Large ribosomal subunit protein uL10 (RPLP0) in Oryctolagus cuniculus

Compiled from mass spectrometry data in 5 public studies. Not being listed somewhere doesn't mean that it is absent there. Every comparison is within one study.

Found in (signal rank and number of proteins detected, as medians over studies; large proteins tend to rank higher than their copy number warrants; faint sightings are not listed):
• liver (Oryctolagus cuniculus with Rabbit haemorrhagic disease virus)  no. 270 of 1200 (1 study)
• heart left ventricle  no. 620 of 4300 (1 study)
• liver  no. 270 of 800 (3 studies, 240 to 340)

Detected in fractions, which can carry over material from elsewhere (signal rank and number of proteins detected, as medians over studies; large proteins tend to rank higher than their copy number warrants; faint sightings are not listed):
• brain, extracellular vesicles  no. 290 of 1600 (1 study)